## Gmeb1 Glucocorticoid modulatory element-binding protein 1 in Mus musculus

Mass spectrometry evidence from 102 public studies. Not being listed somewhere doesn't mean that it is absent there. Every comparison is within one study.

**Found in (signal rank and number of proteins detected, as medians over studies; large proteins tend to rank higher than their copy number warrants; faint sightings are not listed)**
- Th2 cells; no. 2500 of 7200 (1 study)
- B cells; no. 2400 of 6800 (2 studies, 1800 to 3000)
- pancreatic epithelial cells; no. 2200 of 5400 (1 study)
- thymus; no. 2800 of 7800 (3 studies, 2200 to 3100)
- femur; no. 2500 of 6200 (1 study)
- forearm bone; no. 2500 of 6400 (1 study)
- pelvis; no. 2500 of 6100 (1 study)
- spleen B cells; no. 2500 of 5900 (2 studies, 2400 to 2600)
- T cells; no. 2700 of 6100 (3 studies, 2400 to 3000)
- pluripotent stem cells; no. 2900 of 7000 (1 study)
- lymph node T cells; no. 3000 of 7000 (1 study)
- microglia; no. 3000 of 6300 (5 studies, 2500 to 3600)
- natural killer cells; no. 2700 of 4600 (1 study)
- preMegE bone marrow progenitors; no. 2600 of 4200 (1 study)
- CD4+ T cells; no. 3400 of 7100 (5 studies, 2000 to 4100)
- spermatogonia; no. 3200 of 5900 (2 studies, 3000 to 3400)
- activated B cells; no. 3600 of 7800 (2 studies, 3500 to 3800)
- hepatoma cells; no. 3900 of 8600 (1 study)
- LLC cells; no. 3100 of 5500 (1 study)
- embryo head; no. 3700 of 7400 (1 study)
- NIH-3T3 cells; no. 3200 of 5700 (1 study)
- retina; no. 3700 of 7300 (3 studies, 3600 to 3700)
- embryonic stem cells; no. 3500 of 6600 (10 studies, middle half 3500 to 3900)
- spermatocytes; no. 3700 of 7000 (1 study)
- preCFU-E bone marrow progenitors; no. 2900 of 4400 (1 study)
- neural retina; no. 3500 of 6200 (2 studies, 3000 to 4100)
- mast cells; no. 3700 of 6600 (1 study)
- immortalized bone marrow-derived macrophages; no. 3200 of 5100 (1 study)
- cytotoxic T cells; no. 3700 of 6400 (4 studies, 3400 to 3800)
- glomerulus; no. 3700 of 6300 (1 study)
- CGR8 cells; no. 3600 of 6000 (1 study)
- CD8+ T cells; no. 3900 of 6700 (9 studies, middle half 3900 to 4000)
- blood progenitor cells; no. 4300 of 8300 (1 study)
- pancreatic cancer organoids; no. 3500 of 5100 (1 study)
- ML-1 cells; no. 4200 of 7000 (1 study)
- testis; no. 4800 of 8900 (2 studies, 4700 to 4900)
- spinal cord neural stem cells; no. 3800 of 5400 (1 study)
- lung; no. 4900 of 9100 (2 studies, 4600 to 5200)
- colon epithelial cells; no. 4600 of 7700 (1 study)
- spleen; no. 4800 of 8100 (5 studies, 2000 to 5400)
- primary neurons; no. 5100 of 9200 (1 study)
- IMG microglial cells; no. 4900 of 8300 (1 study)
- brain; no. 5400 of 9900 (1 study)
- mini-oocytes; no. 4200 of 6000 (1 study)
- bone marrow-derived macrophages; no. 4900 of 8000 (2 studies, 4700 to 5100)
- kidney; no. 5100 of 8700 (2 studies, 3200 to 6900)
- MH22a cells; no. 4300 of 6300 (1 study)
- anterior presomitic mesoderm; no. 4800 of 7500 (1 study)
- colon epithelium (Mus musculus with Citrobacter rodentium); no. 4400 of 6300 (1 study)
- somites; no. 4800 of 7500 (1 study)
- embryonic fibroblasts; no. 4800 of 7700 (4 studies, 4400 to 6200)
- cerebral cortex; no. 4400 of 6300 (1 study)
- peritoneal macrophages; no. 4600 of 6800 (1 study)
- ovary; no. 5200 of 7900 (1 study)
- round spermatids; no. 4900 of 7000 (1 study)
- kidney glomerulus; no. 5500 of 8800 (1 study)
- posterior presomitic mesoderm; no. 5000 of 7400 (1 study)
- liver; no. 5900 of 9600 (2 studies, 5300 to 6500)
- spinal cord macrophages; no. 5800 of 8400 (1 study)
- colon; no. 6100 of 9400 (2 studies, 5600 to 6600)
- glomeruli; no. 6400 of 9700 (1 study)

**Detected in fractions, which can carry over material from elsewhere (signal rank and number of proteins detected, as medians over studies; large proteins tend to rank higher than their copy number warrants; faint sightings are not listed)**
- embryonic stem cells, nucleus; no. 890 of 3100 (1 study)

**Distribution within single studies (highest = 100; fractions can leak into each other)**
- microglia 100, cultured microglia 6, BV-2 cells 4
- fractions of neural stem cells: nucleus 100, whole 32, cytosol 20

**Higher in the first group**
- mouse E14Tg2a embryonic stem cells; 2iL to serum/LIF for 3 days vs 2iL: quantified only in SL day 3 (n=3)

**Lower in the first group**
- splenic follicular B cells from mice, sorted and activated in culture with anti-IgM and IL-4 for 24 h; Myc knockout vs control: 1.6× (n=3)
- CD19+ B cells sorted from lymph nodes of adult C57BL/6 mice; LPS and IL-4 (24 h) vs naive: 2.1× (n=3)
- B cells purified from lymph nodes of adult C57BL/6 mice; anti-CD40 + IL-4 (40 h) vs naive: 3.2× (n=3)
- B cells purified from lymph nodes of adult C57BL/6 mice; anti-IgM (40 h) vs naive: 2.7× (n=3)
- B cells purified from lymph nodes of adult C57BL/6 mice; anti-IgM + anti-CD40 (40 h) vs naive: 2.5× (n=3)
- B cells purified from lymph nodes of adult C57BL/6 mice; anti-IgM + anti-CD40 + IL-4 (40 h) vs naive: 2.7× (n=3)
- B cells purified from lymph nodes of adult C57BL/6 mice; anti-IgM + IL-4 (40 h) vs naive: 2.9× (n=3)
- membrane fraction of bone marrow cells from INR leukemic mice co-cultured with bone marrow endothelial cells; Compound 27 Elovl1 inhibitor (7 days) vs vehicle: 1.7× (n=3)
- sorted CD45-intermediate B220-intermediate IgM-negative pro- and pre-B cell precursors from bone marrow of mice; leukemia with heterozygous mutant IL7R vs control pro/pre-B cells: 1.6× (n=3)
- primary CD4+ T cells from mice transduced with an empty vector; CD3/CD28 activation for 48 h vs non-stimulated, empty vector: 1.6× (n=4)
- CD8+ T cells from wild-type mice; CD3/CD28 stimulation for 48 h vs not stimulated, Foxk1 knockout: 1.7× (n=4)
- EpCAM+ colonic epithelial cells sorted from distal colon of C57BL/6 mice; wild-type C. rodentium-attached cells (6 dpi) vs uninfected: 1.4× (n=3)
- EpCAM+ colonic epithelial cells sorted from distal colon of C57BL/6 mice; CRM12 C. rodentium-attached cells (6 dpi) vs uninfected: 1.5× (n=3)
- sorted male germ cells from mouse testis; early diplotene vs late pachytene spermatocytes: 2.2× (n=3)

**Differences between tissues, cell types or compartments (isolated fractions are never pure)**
- mouse neural stem cells; nucleus vs whole cell input: 3.1× higher (n=4)
- mouse neural stem cells; nucleus vs cytosol: 5× higher (n=4)
- Mus musculus; thymus vs spleen: 1.7× higher (n=3)